# Drosophila melanogaster BEST:GH11240 – Bifunctional purine biosynthesis protein ATIC

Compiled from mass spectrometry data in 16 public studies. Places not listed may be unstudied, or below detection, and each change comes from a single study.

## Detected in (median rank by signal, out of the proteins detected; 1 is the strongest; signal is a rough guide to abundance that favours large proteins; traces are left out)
prepupa  no. 210 of 6900 (1 study)
flight muscle  no. 190 of 2200 (1 study)
head  no. 340 of 5300 (3 studies, 260 to 390)
embryo  no. 220 of 1600 (1 study)
whole body  no. 410 of 4300 (2 studies, 150 to 660)
testis  no. 520 of 5700 (1 study)
larva  no. 540 of 5100 (2 studies, 290 to 780)
S2R+ cells  no. 680 of 4200 (1 study)
S2 cells  no. 680 of 1400 (1 study)
S2 cells (Drosophila melanogaster with Cricket paralysis virus)  no. 680 of 1400 (1 study)
midgut  no. 950 of 2400 (1 study)

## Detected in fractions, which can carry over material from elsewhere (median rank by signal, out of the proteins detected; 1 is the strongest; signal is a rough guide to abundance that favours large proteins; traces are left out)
brain, mitochondria  no. 320 of 2000 (1 study)
L2-4 cells, cytoplasm  no. 420 of 3300 (1 study)
L2-4 cells, membranes  no. 670 of 3900 (1 study)
L2-4 cells, soluble nuclear extract  no. 940 of 3800 (1 study)

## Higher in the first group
dissected guts of adult male Drosophila melanogaster; P. entomophila infection (16 h) vs uninfected: 1.6× (n=5)
dissected guts of adult female Drosophila melanogaster; P. entomophila infection (16 h) vs uninfected: 3.1× (n=5)

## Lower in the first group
fat body of third instar Drosophila melanogaster larvae; POLγ exonuclease-deficient mtDNA mutator vs tamas wild-type control: 3.4× (n=4)
whole third instar Drosophila melanogaster larvae; POLγ exonuclease-deficient mtDNA mutator vs tamas wild-type control: 2× (n=4)
whole third instar Drosophila melanogaster larvae; heterozygous dilp1 mutation vs mtDNA mutator alone: 2.2× (n=4)
whole third instar Drosophila melanogaster larvae; heterozygous tim14 mutation vs mtDNA mutator alone: 2.2× (n=4)

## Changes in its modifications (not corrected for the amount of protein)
K253 SUMOylation (diGly remnant on lysine) (Q9VC18): ovaries of adult Drosophila melanogaster, Ni-affinity purified and K-GG enriched; 6xHis-SUMO-TR pull-down vs wild-type control pull-down: quantified only in His-SUMO (n=3)